== MRT4 (Ribosome assembly factor mrt4) in Candida albicans ==

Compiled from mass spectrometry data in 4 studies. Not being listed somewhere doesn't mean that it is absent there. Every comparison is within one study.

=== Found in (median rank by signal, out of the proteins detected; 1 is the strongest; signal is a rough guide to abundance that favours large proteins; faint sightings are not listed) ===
cultured cells — no. 730 of 3600 (3 studies, 260 to 1500)
bone marrow-derived macrophages (Mus musculus with Candida albicans) — no. 1800 of 9300 (1 study)

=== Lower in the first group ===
YNB-NAG vs YNB minimal medium [Candida albicans SC5314 cells]: 1.5× (n=4)
Lee medium vs YNB minimal medium [Candida albicans SC5314 cells]: 2.4× (n=4)